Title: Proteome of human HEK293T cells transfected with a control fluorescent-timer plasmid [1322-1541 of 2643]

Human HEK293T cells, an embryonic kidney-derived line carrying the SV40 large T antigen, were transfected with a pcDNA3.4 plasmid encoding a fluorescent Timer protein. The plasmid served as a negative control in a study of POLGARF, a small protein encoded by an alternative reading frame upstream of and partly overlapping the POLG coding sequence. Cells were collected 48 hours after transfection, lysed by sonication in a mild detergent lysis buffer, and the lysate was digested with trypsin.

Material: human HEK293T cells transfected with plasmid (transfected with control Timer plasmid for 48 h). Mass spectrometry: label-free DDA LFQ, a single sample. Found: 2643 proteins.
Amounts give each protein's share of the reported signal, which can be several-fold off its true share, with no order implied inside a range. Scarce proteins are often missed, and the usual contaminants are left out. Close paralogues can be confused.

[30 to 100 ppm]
  AAR2
  ACAA1
  ACSL3
  ADPGK
  AK3
  AKAP8L
  AKT1S1
  ALCAM
  ALDH1A2
  ANKFY1
  ANXA4
  AP2A2
  ARFIP1
  ARIH1
  ARL6IP5
  ARMC6
  ARPC1B
  ATP2A2
  ATP6V1B2
  ATP6V1C1
  ATP6V1H
  ATXN2
  BAG2
  BAG3
  BCAS2
  BIRC6
  CA8
  CAMK1
  CAMK2D
  CAPZA2
  CCDC6
  CD276
  CD2AP
  CD2BP2
  CDH2
  CEP170
  CETN2
  CHCHD2/CHCHD2P9
  CHMP4A
  CLASP2
  CMTR1
  CNBP
  COASY
  COMMD8
  COPS7A
  COX5A
  CPSF2
  CPSF3
  CTNNBL1
  CUTA
  CYB5A
  DAG1
  DARS2
  DAZAP1
  DDI2
  DDOST
  DHFR
  DHRS7
  DHX30
  DIABLO
  DLAT
  DRAP1
  DRG2
  EDF1
  EFL1
  EHD4
  EIF1
  ENOPH1
  EPS15L1
  EXOSC6
  FAF2
  FAHD2A/FAHD2B
  FAM120A
  FAM98B
  FERMT2
  FIP1L1
  FLII
  FMR1
  FOXK1
  GCDH
  GEMIN4
  GEMIN5
  GGA1
  GINS4
  GLB1
  GMPPA
  GNAI3
  GNAS
  GNL3
  GNPDA1
  GPX1
  H1-2
  HDDC3
  HEATR3
  HEBP1
  HIKESHI
  HPF1
  HSPBP1
  HYPK
  IGBP1
  IQGAP2
  IRF2BP2
  IRF3
  IRGQ
  JMJD6
  KIFBP
  KRT8
  LAMTOR1
  LARP4
  LIN7C
  LSM5
  MAP4
  MEAK7
  MEMO1
  MMS19
  MOV10
  MTHFD1L
  NDRG3
  NEK9
  NENF
  NHLRC2
  NIF3L1
  NUCB1
  NUP62
  OGA
  OGFR
  OPA1
  OSGEP
  P3H1
  PAPOLA
  PBK
  PCYOX1
  PDCD10
  PDXDC1
  PGRMC2
  PKN2
  PLEC
  PLOD2
  PM20D2
  PNN
  PNPT1
  POFUT1
  POLD2
  POLR3A
  POP1
  POR
  PPFIA1
  PPIE
  PPP6C
  PPT1
  PREPL
  PRIM1
  PRKACA/PRKACB
  PRMT3
  PRPF3
  PRPS2
  PSMG1
  PSPH
  PUM1
  PUS1
  PYCR3
  QNG1
  RAB5A
  RAB8A
  RABEP1
  RABGGTB
  RAVER1
  RBM17
  RCC2
  REEP5
  RFC4
  RNASEH2B
  RNF20
  RNPS1
  ROCK2
  RPAP3
  RPE
  RPL34
  RPS23
  RRBP1
  RTCA
  SAMHD1
  SCAMP2
  SCLY
  SDF2L1
  SDF4
  SEC16A
  SEC24C
  SEPTIN2
  SLIRP
  SMC1A
  SNRPD1
  SNW1
  SPC24
  STAM
  STX4
  TAF15
  TBC1D15
  THUMPD1
  TOM1
  TOR1AIP2
  TPM2
  TPP1
  TRIM25
  TRIP13
  TRMT6
  TSG101
  TST
  TUBA1C
  TXNDC9
  UBE2G1
  UBL4A
  UBLCP1
  UBQLN4
  UBXN1
  UFC1
  UFD1
  UFM1
  UQCRFS1/UQCRFS1P1
  USP15